**Benzoate dioxygenase, alpha subunit (benA), Pseudomonas putida [Q88I40]**

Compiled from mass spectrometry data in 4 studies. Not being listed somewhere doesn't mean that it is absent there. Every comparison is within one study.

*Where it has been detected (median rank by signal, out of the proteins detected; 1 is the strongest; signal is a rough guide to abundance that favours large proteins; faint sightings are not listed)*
  cultured cells: #1000 of 2100 (4 studies, 880 to 1500)

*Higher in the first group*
  isoprenol vs no isoprenol, in Pseudomonas putida KT2440 strain HGL0640 cultured in M9 glucose medium: quantified only in 0640 isoprenol (n=3)

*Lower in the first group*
  evolved strain LSM1 vs parental strain JE3692, both in glucose minimal medium, in cells of engineered Pseudomonas putida KT2440 strains: 9.4× (n=4)
  evolved strain LSM1 vs parental strain JE3692, both in high sugar mixture medium, in cells of engineered Pseudomonas putida KT2440 strains: 5.6× (n=4)
  24 h vs 8 h in tubes, in Pseudomonas putida KT2440 engineered strain 2595: 2.3× (n=3)
  48 h vs 8 h in tubes, in Pseudomonas putida KT2440 engineered strain 2595: 4× (n=3)
  0.5 uM PQQ vs DMSO, start-phase culture, in Pseudomonas putida KT2440 cells: 1.9× (n=4)
  50 uM PQQ vs DMSO, start-phase culture, in Pseudomonas putida KT2440 cells: 1.8× (n=4)